Met-Gln

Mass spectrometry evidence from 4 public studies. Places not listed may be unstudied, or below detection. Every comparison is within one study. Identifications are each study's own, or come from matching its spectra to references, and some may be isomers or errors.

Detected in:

- cultured cells (Eggerthella lenta): 1 study
- cultured cells (Fusobacterium nucleatum): 1 study
- liver (Homo sapiens): 1 study
- A549 cells (Homo sapiens): 1 study
- A549 cells (Homo sapiens with Rickettsia parkeri): 1 study
- cecal contents (Mus musculus): 1 study
- cecal contents (Mus musculus with Eggerthella lenta): 1 study
- large intestine contents (Mus musculus): 1 study
- large intestine contents (Mus musculus with Eggerthella lenta): 1 study
- small intestine contents (Mus musculus): 1 study
- small intestine contents (Mus musculus with Eggerthella lenta): 1 study

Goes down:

- 48 h vs 6 h of growth in Mega-R medium — anaerobic liquid cultures of Eggerthella lenta (cells and medium) — 1.8× (n=3)
- 48 h vs 6 h of growth in Mega medium — anaerobic liquid cultures of Fusobacterium nucleatum (cells and medium) — 2.9× (n=3)